Escherichia coli Ribonuclease HI (rnhA) [P0A7Y4]

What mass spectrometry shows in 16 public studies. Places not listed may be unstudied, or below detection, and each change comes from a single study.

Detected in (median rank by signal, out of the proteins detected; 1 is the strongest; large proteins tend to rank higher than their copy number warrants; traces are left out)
- biofilm [#1300 of 2500 (1 study)]
- cultured cells [#1300 of 2200 (11 studies, middle half 1200 to 1600)]
- cultured cells (Escherichia coli with Escherichia virus T7) [#1700 of 2700 (1 study)]
- cultured cells (Escherichia coli with Escherichia phage hildybeyeler) [#1600 of 2400 (1 study)]

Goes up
- Escherichia coli K-12 MG1655 cells grown in MOPS glucose minimal medium | aerobic vs anaerobic growth, wild type | 7.4× (n=3)
- Escherichia coli K-12 cells growing in LB | 90 min outgrowth vs stationary phase (0 min) | 5.3× (n=2)